Title: Homo sapiens Activating molecule in BECN1-regulated autophagy protein 1 (AMBRA1)

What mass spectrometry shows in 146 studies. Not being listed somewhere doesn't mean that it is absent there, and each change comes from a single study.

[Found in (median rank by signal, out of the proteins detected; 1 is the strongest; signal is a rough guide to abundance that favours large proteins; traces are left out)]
• D283 Med cells — no. 1400 of 9600 (1 study)
• MD55A3 cells — no. 2500 of 7700 (1 study)
• colon cancer cells — no. 2700 of 6100 (1 study)
• OE33 cells — no. 2900 of 5500 (1 study)
• colorectal tumor — no. 4000 of 10000 (1 study)
• OVCAR-8 cells — no. 3200 of 6300 (2 studies, 2500 to 3900)
• MDA-MB-468 cells — no. 4300 of 11000 (1 study)
• induced pluripotent stem cells — no. 3900 of 8000 (5 studies, 890 to 6500)
• T-REx-293 cells — no. 4200 of 8900 (1 study)
• vertebra — no. 3400 of 5700 (1 study)
• HEK293 Flp-In cells — no. 4200 of 8400 (1 study)
• JJN-3 cells — no. 4200 of 8400 (1 study)
• Huh7 cells — no. 4700 of 10000 (2 studies, 4400 to 4900)
• MEL202 R625G-DEG cells — no. 4100 of 7900 (1 study)
• RC-K8 cells — no. 4100 of 7800 (1 study)
• HEK293T cells — no. 4000 of 7400 (12 studies, middle half 3400 to 5000)
• hESC-derived organoids — no. 4000 of 7200 (1 study)
• melanoma cells — no. 4000 of 7400 (1 study)
• MOLT-4 cells — no. 3400 of 5000 (1 study)
• QBI-293 cells — no. 4000 of 7000 (1 study)
• HAP1 cells — no. 4200 of 7600 (1 study)
• K562 cells — no. 4300 of 7700 (7 studies, 2900 to 5800)
• LS180 cells — no. 5200 of 11000 (1 study)
• OCI-Ly1 cells — no. 4500 of 7900 (1 study)
• Jurkat cells — no. 4600 of 8100 (4 studies, 1900 to 5500)
• lymphoma cell lines — no. 4900 of 9100 (1 study)
• SUM159PT cells — no. 4200 of 6400 (1 study)
• HCT116 cells — no. 4800 of 8500 (6 studies, 1800 to 5600)
• 2-cell embryo — no. 4100 of 6100 (1 study)
• MCF7 cells — no. 4700 of 8100 (6 studies, 3300 to 5400)
• 1321N1 cells — no. 5500 of 11000 (1 study)
• HEK293 cells — no. 4600 of 7500 (12 studies, middle half 2700 to 5000)
• Merkel cell carcinoma xenograft tumor (Homo sapiens with Mus musculus) — no. 5500 of 11000 (1 study)
• Flp-In T-REx 293 cells — no. 4800 of 8300 (1 study)
• U2OS cells — no. 4700 of 7800 (6 studies, 900 to 5700)
• NCI-H929 cells — no. 5000 of 8500 (1 study)
• cultured cancer cells — no. 5000 of 8300 (1 study)
• MIA PaCa-2 cells — no. 4900 of 7800 (2 studies, 4600 to 5200)
• SK-MEL-28 cells — no. 5800 of 11000 (1 study)
• NB1 cells — no. 5100 of 8300 (2 studies, 4500 to 5700)
• RKO cells — no. 4800 of 7300 (3 studies, 4000 to 4900)
• HMC3 cells — no. 5200 of 8200 (1 study)
• U937 cells — no. 4900 of 7300 (1 study)
• OVCAR-3 cells — no. 5400 of 8700 (2 studies, 5100 to 5600)
• LM2 cells — no. 5000 of 7400 (1 study)
• NALM-6 cells — no. 5300 of 8100 (1 study)
• Ewing sarcoma cells — no. 5000 of 7300 (1 study)
• OV81.2 cells — no. 5000 of 7200 (1 study)
• trophectoderm-like cells — no. 5500 of 8600 (1 study)
• SEM cells — no. 5300 of 8100 (1 study)
• HT-29 cells — no. 5500 of 8600 (2 studies, 4900 to 6100)
• HT-1080 cells — no. 5500 of 8500 (2 studies, 5300 to 5700)
• A375 cells — no. 5500 of 8500 (2 studies)
• LS1034 cells — no. 5300 of 7900 (1 study)
• MDA-MB-231 cells — no. 5300 of 7700 (3 studies, 3000 to 6200)
• Flp-In 293 cells — no. 5300 of 7700 (1 study)
• HaCaT cells — no. 5800 of 9000 (2 studies, 5400 to 6100)
• PC-3 cells — no. 5800 of 9000 (1 study)
• HepG2 cells — no. 5500 of 8200 (5 studies, 3100 to 5800)
• SW1463 cells — no. 5700 of 8600 (1 study)
• PANC-1 cells — no. 5700 of 8400 (1 study)
• SU.86.86 cells — no. 5500 of 7900 (1 study)
• iPSC-derived dopaminergic neurons — no. 5800 of 8800 (1 study)
• MM.1S cells — no. 5700 of 8300 (1 study)
• SW480 cells — no. 5800 of 8500 (1 study)
• SH-SY5Y cells — no. 6100 of 9400 (3 studies, 5900 to 6500)
• A549 cells — no. 5700 of 8200 (1 study)
• head and neck squamous cell carcinoma tumor — no. 6100 of 9200 (1 study)
• NCI-H660 cells — no. 6300 of 9500 (1 study)
• SNU-C5 cells (Homo sapiens with Escherichia coli) — no. 6400 of 9100 (1 study)
• embryoid bodies — no. 6600 of 9500 (1 study)
• iPSC-derived cardiomyocytes — no. 7200 of 11000 (1 study)

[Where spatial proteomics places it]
• nucleus — NCI-H1568 cells, NCI-H1975 cells, NCI-H2009 cells, NCI-H727 cells
• nucleosol — HCC827 cells, MCF7 cells, NCI-H322 cells

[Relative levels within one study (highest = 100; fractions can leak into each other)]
• fractions of HEK293T cells: REEP5-positive ER membrane vesicles 100, microsomes 60, whole 57
• fractions of HEK293T cells: SEC61b-positive ER membrane vesicles 100, whole 65, microsomes 51

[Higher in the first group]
• EBV infection (2 days) vs uninfected, in primary B cells isolated from human peripheral blood and cultured: 2.4x (n=3)
• EBV infection (4 days) vs uninfected, in primary B cells isolated from human peripheral blood and cultured: 1.6x (n=3)
• orthochromatic stage vs polychromatophilic stage, in FACS-sorted erythroid cells from in vitro differentiation of human CD34+ hematopoietic stem and progenitor cells: 1.9x (n=4)
• BI03058451 (1 µM, 24 h) vs DMSO, in human HEK293 cells: 1.7x (n=3)
• cycloheximide (100 µg/ml, 24 h) vs DMSO, in human HEK293 cells: 1.6x (n=3)
• CC-885 (1 µM, 24 h) vs DMSO, in human HEK293 cells: 1.6x (n=3)
• MLN4924 (2 µM, 24 h) vs DMSO, in human HEK293T cells: 2.8x (n=3)
• HBO1 overexpression vs empty vector, in human HEK293T cells: quantified only in HBO1 overexpression (n=3)
• MLN4924 vs DMSO in complete medium, in human HEK293T cells: 3x (n=4)
• MLN4924 vs DMSO in cysteine-free medium, in human HEK293T cells: 2.9x (n=4)
• MG132 (from 2 h after infection) vs no MG132, in vaccinia virus infection at 12 h, in human HFFF-TERT fibroblasts: 1.6x (n=3)
• Ngn2-induced neurons (18 days) vs hiPSCs, in human hiPSC-derived Ngn2-induced neurons vs human hiPSCs: 3.1x (n=2)
• iPSC 201B7 vs parental dermal fibroblasts, in human induced pluripotent stem cells 201B7 vs human dermal fibroblasts HDF1388 in culture: 9x (n=3)
• CDS2 knockout vs control sgRNA, in human K562 leukemia cells: 1.9x (n=4)
• radioresistant OE33R vs parental radiosensitive OE33P, in human OE33 oesophageal adenocarcinoma cells: 1.7x (n=4)
• rosiglitazone vs DMSO (4 days), in in vitro differentiated human SGBS adipocytes: 1.9x (n=4)
• 10 µM TBBPS vs DMSO (4 days), in in vitro differentiated human SGBS adipocytes: 1.8x (n=4)
• 10 µM TCBPS vs DMSO (4 days), in in vitro differentiated human SGBS adipocytes: 2x (n=4)
• rosiglitazone vs DMSO (8 days), in in vitro differentiated human SGBS adipocytes: 2.1x (n=3); this study has 2 more such comparisons
• 40 nM bis-HTE-dd-cGAMP for 18 h vs untreated, in human THP-1 monocytic cells: 1.5x (n=4)

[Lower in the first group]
• embryoid body differentiation vs undifferentiated stem cells, in embryoid bodies differentiated from human H9 embryonic stem cells vs human H9 embryonic stem cells: 1.3x (n=3)
• embryoid body differentiation vs undifferentiated stem cells, in embryoid bodies differentiated from human HS980 embryonic stem cells vs human HS980 embryonic stem cells: 1.3x (n=3)
• narciclasine (24 h) vs DMSO, in human HMC3 microglial cells: 2.1x (n=3)
• Torin2 (24 h) vs DMSO, in human HMC3 microglial cells: 2.5x (n=3)
• induced hepatocytes vs iPSCs, both control, in induced hepatocytes differentiated from human iPSCs in culture vs human induced pluripotent stem cells: 2x (n=5)
• day 4 vs day 0 of neuronal differentiation, in H9 human embryonic stem cells differentiating into induced neurons by NGN2 induction: 1.3x (n=2)
• day 8 vs day 0 of neuronal differentiation, in H9 human embryonic stem cells differentiating into induced neurons by NGN2 induction: 1.3x (n=2)
• day 7 of neuronal induction vs undifferentiated iPSCs, in human iPSC-derived cells carrying doxycycline-inducible NGN2, cultured feeder-free: 2x (n=3)
• day 14 of neuronal induction vs undifferentiated iPSCs, in human iPSC-derived cells carrying doxycycline-inducible NGN2, cultured feeder-free: 1.6x (n=3)
• day 17 of differentiation vs day 0, in human induced pluripotent stem cells differentiated into keratinocytes in culture: 2.1x (n=5)
• day 14 of neuronal differentiation vs undifferentiated iPSCs, in human KOLF2.1J iPSCs differentiated into neurons in culture: 2.2x (n=5)
• day 21 of neuronal differentiation vs undifferentiated iPSCs, in human KOLF2.1J iPSCs differentiated into neurons in culture: 1.7x (n=5)
• day 28 of neuronal differentiation vs undifferentiated iPSCs, in human KOLF2.1J iPSCs differentiated into neurons in culture: 1.6x (n=5)
• chronic BRAF-inhibitor resistant vs parental, both DMSO-treated, in human K029A melanoma cells: 1.7x (n=3)
• tamoxifen-resistant (TAMR) vs parental, both serum-starved and unstimulated, in human MCF7 breast cancer cells: 2.6x (n=3)
• E14 (1 µM, 18 h) vs DMSO, in human MM.1S multiple myeloma cells: 1.7x (n=4)
• ALKAL2 with lorlatinib vs ALKAL2 alone, 24 h, in human NB1 neuroblastoma cells: 1.4x (n=2)
• day 59 duct-like organoids vs day 13 pancreatic progenitors, in pancreatic cells differentiated in vitro from human embryonic stem cell line HUES8: 1.4x (n=3)
• 5 uM brequinar (24 h) vs DMSO, in human PaTu-8988T pancreatic cancer cells: 1.4x (n=3)
• 10 µM TBBPA vs DMSO (4 days), in in vitro differentiated human SGBS adipocytes: 1.9x (n=4)
• 10 µM TCBPA vs DMSO (4 days), in in vitro differentiated human SGBS adipocytes: 1.9x (n=4)
• 10 µM TBBPA vs DMSO (8 days), in in vitro differentiated human SGBS adipocytes: 2.7x (n=4)
• 10 µM TCBPA vs DMSO (8 days), in in vitro differentiated human SGBS adipocytes: 2.5x (n=4)
• MPP8 knockout vs non-targeting control, in human SK-N-BE2 neuroblastoma cells expressing Cas9: quantified only in NTC control (n=3)
• acidic pH 6.4 vs pH 7.4, both in hypoxia, in human SW1222 colorectal cancer cells: 1.5x (n=3)

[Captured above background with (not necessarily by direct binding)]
• FLAG-SPSB1 pull-down vs empty vector pull-down, in anti-FLAG pull-downs from human 293FT cells: quantified only in SPSB1 bait (n=4)
• anti-SND1 pull-down vs IgG, uninfected cells, in co-immunoprecipitations from human A549-ACE2 cells: 2.9x (n=2)
• anti-SND1 pull-down vs IgG, SARS-CoV-2 infected cells, in co-immunoprecipitations from human A549-ACE2 cells: 3.5x (n=2)
• 3xFLAG-AMBRA1 pull-down vs 3xFLAG alone, in anti-FLAG pull-downs from human BT-12 atypical teratoid rhabdoid tumor cells: 7.3x (n=5)
• 3xFLAG-AMBRA1 pull-down vs 3xFLAG alone, both with pevonedistat, in anti-FLAG pull-downs from human BT-12 atypical teratoid rhabdoid tumor cells: 1700x (n=5)
• 3xFLAG-AMBRA1 pull-down vs 3xFLAG alone, in anti-FLAG pull-downs from human BT-16 atypical teratoid rhabdoid tumor cells: 1600x (n=5)
• 3xFLAG-AMBRA1 pull-down vs 3xFLAG alone, both with pevonedistat, in anti-FLAG pull-downs from human BT-16 atypical teratoid rhabdoid tumor cells: 700x (n=5)
• 3xFLAG-AMBRA1 pull-down vs 3xFLAG alone, in anti-FLAG pull-downs from human CHLA-06 atypical teratoid rhabdoid tumor cells: 650x (n=5)
• 3xFLAG-AMBRA1 pull-down vs 3xFLAG alone, both with pevonedistat, in anti-FLAG pull-downs from human CHLA-06 atypical teratoid rhabdoid tumor cells: 1300x (n=5)
• 3xFLAG-AMBRA1 pull-down vs 3xFLAG alone, in anti-FLAG pull-downs from human CHLA-266 atypical teratoid rhabdoid tumor cells: 350x (n=5)
• 3xFLAG-AMBRA1 pull-down vs 3xFLAG alone, both with pevonedistat, in anti-FLAG pull-downs from human CHLA-266 atypical teratoid rhabdoid tumor cells: 890x (n=5)
• EPOP C-terminal mutant pull-down vs GFP alone, in anti-FLAG pull-downs from human HEK293 cells stably expressing FLAG-HA-EPOP vs anti-FLAG pull-downs from human HEK293 cells stably expressing FLAG-HA-GFP: quantified only in EPOP Cterm mutant (n=4)
• Halo-SAP25 del110-119 pull-down vs Halo alone, in Halo-tag affinity purifications from transiently transfected human 293T cells: quantified only in SAP25 del110-119 (n=3)
• GFP-TRIB3 N-terminal deletion pull-down vs GFP alone, in anti-GFP pull-downs from human HEK293T cells transiently expressing GFP-fusion proteins: 5.6x (n=3)
• D-DAM21 pull-down vs L-DAM21 pull-down, in streptavidin pull-downs with biotinylated monobodies from human K562 cell lysate: 2.4x (n=3)
• CXXC1 pull-down vs IgG control, in anti-IgG, anti-CXXC1 and anti-SETD1 immunoprecipitations from human multiple myeloma cells: quantified only in CXXC1 IP (n=4)
• TurboID-TRIM52 pull-down vs TurboID-EGFP pull-down, both with epoxomicin, in streptavidin pull-downs of biotinylated proteins from human RKO cells expressing TurboID-TRIM52 vs streptavidin pull-downs of biotinylated proteins from human RKO cells expressing TurboID-EGFP: 5.4x (n=3)
• GFP-WDR34 wild type pull-down vs GFP alone, in GFP-trap pull-downs from human RPE1 WDR34-knockout cells stably expressing GFP-tagged proteins, after DSP cross-linking: 2.7x (n=3)

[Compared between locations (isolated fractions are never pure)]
• nuclear fraction vs cytoplasmic fraction, in Homo sapiens HEK293F cells: 2.9x higher (n=4)

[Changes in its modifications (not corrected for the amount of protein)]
• S1205 phosphorylation (Q9C0C7): 4 days vs 0 min of differentiation, in human pluripotent stem cells differentiating into cerebral organoids: 1.4x higher (n=4)
• S1205 phosphorylation (Q9C0C7): 8 days vs 0 min of differentiation, in human pluripotent stem cells differentiating into cerebral organoids: 1.4x higher (n=4)
• S639 phosphorylation (Q9C0C7): 30 min anti-IgM stimulation vs unstimulated, both with DMSO solvent, in human BL-2 Burkitt lymphoma cells: 1.4x lower (n=2)
• S639 phosphorylation (Q9C0C7): MRTX1257 (24 h) vs DMSO, in human NCI-H358 lung cancer cells: 2.1x lower (n=4)
• S639 phosphorylation (Q9C0C7): MRTX1257 (24 h) vs DMSO, in human MIA PaCa-2 pancreatic cancer cells: 1.5x lower (n=4)
• S639 phosphorylation (Q9C0C7): cisplatin for 24 h vs untreated, V5-CT45 cells, in human OVCAR5 ovarian cancer cells: 2.2x lower (n=4)
• S639 phosphorylation (Q9C0C7): copanlisib (24 h) vs vehicle control (24 h), in human pancreatic ductal adenocarcinoma cells: 2.2x lower (n=3)
• S639 phosphorylation (Q9C0C7): copanlisib plus subasumstat (24 h) vs vehicle control (24 h), in human pancreatic ductal adenocarcinoma cells: 2.2x lower (n=3)
• S639 phosphorylation (Q9C0C7): DYRK1A(WT)-SFB overexpression vs parental, in human RPE-1 retinal pigment epithelial cells: 1.9x lower (n=4)
• S639 phosphorylation (Q9C0C7): kinase-dead DYRK1A(K188R)-SFB vs wild-type DYRK1A-SFB overexpression, in human RPE-1 retinal pigment epithelial cells: 1.7x higher (n=4)
• S639 phosphorylation (Q9C0C7): MRTX1257 (24 h) vs DMSO, in human SW837 colorectal cancer cells: 1.7x lower (n=4)
• S639 phosphorylation (Q9C0C7): MRTX1257 (72 h) vs DMSO, in human SW837 colorectal cancer cells: 1.5x lower (n=4)
• T237 phosphorylation (Q9C0C7): 10% serum (10 min) vs untreated, in human DLD-1 cells: 16x higher (n=4)